## Os11g0168300 (Os11g0168300 protein), Oryza sativa

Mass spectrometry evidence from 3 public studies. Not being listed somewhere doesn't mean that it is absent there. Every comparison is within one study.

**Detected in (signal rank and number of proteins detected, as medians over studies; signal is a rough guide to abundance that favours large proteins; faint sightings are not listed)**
- leaf: #2100 of 7700 (2 studies, 1500 to 2800)
- seed: #2200 of 6000 (1 study)
- seedling: #2700 of 4200 (1 study)